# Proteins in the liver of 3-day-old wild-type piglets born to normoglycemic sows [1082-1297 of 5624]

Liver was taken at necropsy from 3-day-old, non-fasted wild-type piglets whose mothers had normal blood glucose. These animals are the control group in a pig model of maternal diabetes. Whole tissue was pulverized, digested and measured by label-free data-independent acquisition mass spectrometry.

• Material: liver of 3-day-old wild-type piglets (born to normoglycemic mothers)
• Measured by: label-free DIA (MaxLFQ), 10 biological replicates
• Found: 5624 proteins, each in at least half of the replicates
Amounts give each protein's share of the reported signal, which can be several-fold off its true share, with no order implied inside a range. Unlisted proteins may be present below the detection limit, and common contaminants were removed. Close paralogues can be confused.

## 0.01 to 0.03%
• AACS, Acetoacetyl-CoA synthetase
• AAMDC, Uncharacterized protein
• AASS, Lysine ketoglutarate reductase
• ABCE1, ATP binding cassette subfamily E member 1
• ABCF1, ATP-binding cassette sub-family F member 1
• ACP2, Acid phosphatase 2, lysosomal
• ACSL3, Acyl-CoA synthetase long chain family member 3
• ACSL5, Acyl-CoA synthetase long chain family member 5
• AGT, Angiotensin 1-10
• AHSA1, Activator of HSP90 ATPase activity 1
• AIMP2, Aminoacyl tRNA synthase complex-interacting multifunctional protein 2
• AKR1B1, Aldo-keto reductase family 1 member B1
• ALCAM, Activated leukocyte cell adhesion molecule
• ALDH1L2, Formyltetrahydrofolate dehydrogenase
• ALDOC, Fructose-bisphosphate aldolase
• AMH, Muellerian-inhibiting factor
• AP1M1, AP-1 complex subunit mu-1
• APC, APC regulator of WNT signaling pathway
• APRT, Adenine phosphoribosyltransferase
• ARFGAP3, ADP ribosylation factor GTPase activating protein 3
• ARHGAP1, Rho GTPase activating protein 1
• ARL8A, ADP ribosylation factor like GTPase 8A
• ARPC1A, Actin-related protein 2/3 complex subunit
• ARPC5L, Actin-related protein 2/3 complex subunit 5
• ASRGL1, Asparaginase-like protein 1
• ATAD3A, AAA domain-containing protein
• ATP6V0D1, V-type proton ATPase subunit
• AUH, AU RNA binding methylglutaconyl-CoA hydratase
• BCKDHB, Branched chain keto acid dehydrogenase E1 subunit beta
• BPHL, Biphenyl hydrolase like
• BRI3BP, BRI3 binding protein
• CAPN1, Calpain-1 catalytic subunit
• CERS2, Ceramide synthase 2
• CHDH, Choline dehydrogenase
• CHID1, Chitinase domain containing 1
• CLTB, Clathrin light chain
• COASY, Bifunctional coenzyme A synthase
• COL14A1, Collagen type XIV alpha 1 chain
• COL6A1, Uncharacterized protein
• COQ9, Ubiquinone biosynthesis protein
• CRELD2, Protein disulfide-isomerase
• CYB5B, Cytochrome b5 type B
• CYP2C42, Cytochrome P450 2C42
• CZIB, CXXC motif containing zinc binding protein
• DAZAP1, Cold-inducible RNA-binding protein
• DCTN2, Dynactin subunit 2
• DDX19B, RNA helicase
• DDX3X, RNA helicase
• DDX5, DEAD box protein 5
• DDX6, RNA helicase
• DEK, SAP domain-containing protein
• DERL1, Derlin
• DHRS1, Dehydrogenase/reductase 1
• DHX15, RNA helicase
• DNAJB11, DnaJ homolog subfamily B member 11
• DPYSL2, Dihydropyrimidinase-related protein 2
• DRG2, Developmentally regulated GTP binding protein 2
• DSP, Desmoplakin
• DYNC1H1, Uncharacterized protein
• ECHDC3, Enoyl-CoA hydratase domain containing 3
• EIF2A, Eukaryotic translation initiation factor 2A
• EIF2S2, Eukaryotic translation initiation factor 2 subunit beta
• EIF3D, Eukaryotic translation initiation factor 3 subunit D
• EIF3I, Eukaryotic translation initiation factor 3 subunit I
• EIF4E, Eukaryotic translation initiation factor 4E
• EIF5, Eukaryotic translation initiation factor 5
• EPS8L2, EPS8 like 2
• ERMP1, Endoplasmic reticulum metallopeptidase 1
• EZR, Ezrin
• FAM136A, Protein FAM136A
• FDXR, NADPH:adrenodoxin oxidoreductase, mitochondrial
• FKBP3, Peptidylprolyl isomerase
• GAA, Glucosidase alpha, acid
• GGCX, Gamma-glutamyl carboxylase
• GHITM, Growth hormone-inducible transmembrane protein
• GLRX5, Glutaredoxin 5
• GMDS, GDP-D-mannose dehydratase
• GMPPA, Mannose-1-phosphate guanylyltransferase regulatory subunit alpha
• GMPS, Glutamine amidotransferase
• GNPNAT1, Glucosamine 6-phosphate N-acetyltransferase
• GOLIM4, Golgi integral membrane protein 4
• GORASP2, Golgi reassembly stacking protein 2
• GPHN, Domain E
• GRN, Granulin precursor
• GYS2, Glycogen [starch] synthase
• HMGCS1, 3-hydroxy-3-methylglutaryl coenzyme A synthase
• HNRNPH3, Heterogeneous nuclear ribonucleoprotein H3
• HPN, Hepsin
• HUWE1, HECT-type E3 ubiquitin transferase
• IAH1, SGNH_hydro domain-containing protein
• IDH3B, Isocitrate dehydrogenase
• IDH3G, Isocitrate dehydrogenase [NAD] subunit gamma, mitochondrial
• IGF2BP1, IGF-II mRNA-binding protein 1
• IGF2BP3, Insulin like growth factor 2 mRNA binding protein 3
• ISOC2, Isochorismatase domain containing 2
• JPT2, Uncharacterized protein
• KYAT1, Aminotran_1_2 domain-containing protein
• LAMTOR1, Late endosomal/lysosomal adaptor and MAPK and MTOR activator 1
• LANCL1, LanC like 1
• LARP1, La ribonucleoprotein 1, translational regulator
• LMNB2, Lamin B2
• LOC100626015, Nodal modulator 1
• LOC100738684, Malignant T-cell-amplified sequence
• LPP, Uncharacterized protein
• LRPAP1, Alpha-2-macroglobulin receptor-associated protein
• LRPPRC, Leucine rich pentatricopeptide repeat containing
• LSM7, LSM7 homolog, U6 small nuclear RNA and mRNA degradation associated
• LTA4H, Leukotriene A(4) hydrolase
• LXN, Latexin
• MBL1, Mannose-binding protein A
• MCCC1, Methylcrotonoyl-CoA carboxylase 1
• MESD, LDLR chaperone MESD
• METTL7A, Methyltransf_11 domain-containing protein
• MICOS10, MICOS complex subunit MIC10
• MIPEP, Mitochondrial intermediate peptidase
• NAP1L1, Nucleosome assembly protein 1 like 1
• NDUFA2, NADH dehydrogenase [ubiquinone] 1 alpha subcomplex subunit 2
• NDUFB8, NADH dehydrogenase [ubiquinone] 1 beta subcomplex subunit 8, mitochondrial
• NDUFS4, NADH dehydrogenase [ubiquinone] iron-sulfur protein 4, mitochondrial
• NDUFS5, Complex I-15 kDa
• NDUFS6, NADH dehydrogenase [ubiquinone] iron-sulfur protein 6, mitochondrial
• NDUFS7, Complex I-20kD
• NLN, Neurolysin, mitochondrial
• NOP56, NOP56 ribonucleoprotein
• NPEPPS, Aminopeptidase
• NT5C2, 5'-nucleotidase, cytosolic II
• NUCB2, Uncharacterized protein
• NUP107, Nuclear pore complex protein
• OLA1, Obg-like ATPase 1
• OSBP, Oxysterol-binding protein
• PALM3, Paralemmin 3
• PCBD2, 4a-hydroxytetrahydrobiopterin dehydratase
• PCMT1, Protein-L-isoaspartate(D-aspartate) O-methyltransferase
• PDCD5, Programmed cell death 5
• PDXK, Pyridoxal kinase
• PLEC, Plectin
• PLIN2, Perilipin-2
• POGLUT3, KDEL motif-containing protein 2
• PPAT, Amidophosphoribosyltransferase
• PPCS, Phosphopantothenoylcysteine synthetase
• PPFIBP2, PPFIA binding protein 2
• PPP1CA, Serine/threonine-protein phosphatase
• PRMT1, Protein arginine methyltransferase 1
• PRMT5, Protein arginine N-methyltransferase 5
• PRPS1, Pribosyltran_N domain-containing protein
• PSMD1, 26S proteasome non-ATPase regulatory subunit 1
• PSMD2, 26S proteasome non-ATPase regulatory subunit 2
• PSMD3, 26S proteasome non-ATPase regulatory subunit 3
• PSMD8, 26S proteasome non-ATPase regulatory subunit 8
• PTMS, Uncharacterized protein
• QARS1, Glutaminyl-tRNA synthetase
• RAB11B, Uncharacterized protein
• RAB14, Ras-related protein Rab-14
• RAC1, Rac family small GTPase 1
• RAD21, Double-strand-break repair protein rad21 homolog
• RARS1, Arginine--tRNA ligase, cytoplasmic
• RBBP4, Histone-binding protein RBBP4
• RBBP9, Putative hydrolase RBBP9
• RBKS, Ribokinase
• RBM14, RNA binding motif protein 14
• REEP5, Receptor expression-enhancing protein
• RMDN1, Regulator of microtubule dynamics 1
• RNF114, E3 ubiquitin-protein ligase RNF114
• RPL14, Large ribosomal subunit protein eL14
• RPL24, TRASH domain-containing protein
• RPL34, Large ribosomal subunit protein eL34
• RSU1, Ras suppressor protein 1
• S100A8, Protein S100
• SAMM50, SAMM50 sorting and assembly machinery component
• SCCPDH, Sacchrp_dh_NADP domain-containing protein
• SDC1, Syndecan
• SDHD, Succinate dehydrogenase [ubiquinone] cytochrome b small subunit, mitochondrial
• SEC13, GATOR complex protein SEC13
• SEC24A, Protein transport protein Sec24A isoform 1
• SEC24C, SEC24 homolog C, COPII coat complex component
• SEC62, Translocation protein SEC62
• SEPTIN9, Septin 9
• SERPINC1, Antithrombin-III
• SF3B3, Splicing factor 3B subunit 3
• SLC22A1, Solute carrier family 22 member 1
• SLC25A11, Mitochondrial 2-oxoglutarate/malate carrier protein
• SLC27A5, Solute carrier family 27 member 5
• SNRPA1, LRRcap domain-containing protein
• SNRPD1, Small nuclear ribonucleoprotein Sm D1
• SNX3, Sorting nexin-3
• SORBS2, Sorbin and SH3 domain-containing protein 2
• SRP68, Signal recognition particle subunit SRP68
• SRSF9, Uncharacterized protein
• SSB, Lupus La protein
• STAT3, Signal transducer and activator of transcription 3
• STMN1, Stathmin
• SULT1A3, Sulfotransferase
• SYPL1, MARVEL domain-containing protein
• TFRC, Transferrin receptor protein 1
• TGFBI, Transforming growth factor-beta-induced protein ig-h3
• THNSL1, Threonine synthase-like 1
• THRAP3, Thyroid hormone receptor associated protein 3
• TM9SF3, Transmembrane 9 superfamily member
• TM9SF4, Transmembrane 9 superfamily member
• TMED2, GOLD domain-containing protein
• TMED5, Transmembrane emp24 domain-containing protein 5
• TMEM268, V-type proton ATPase subunit G
• TMOD3, Tropomodulin 3
• TOMM22, Mitochondrial import receptor subunit TOM22 homolog
• TOMM40, Translocase of outer mitochondrial membrane 40
• TOMM70, Mitochondrial import receptor subunit TOM70
• TRIM25, Tripartite motif containing 25
• TSFM, Elongation factor Ts, mitochondrial
• TXNDC12, Thioredoxin domain-containing protein 12
• UBE2M, Ubiquitin conjugating enzyme E2 M
• UFD1, Ubiquitin recognition factor in ER associated degradation 1
• UFL1, E3 UFM1-protein ligase 1
• UROD, Uroporphyrinogen decarboxylase
• VAPA, VAMP associated protein A
• WDR77, WD repeat domain 77
• XPO5, Exportin 5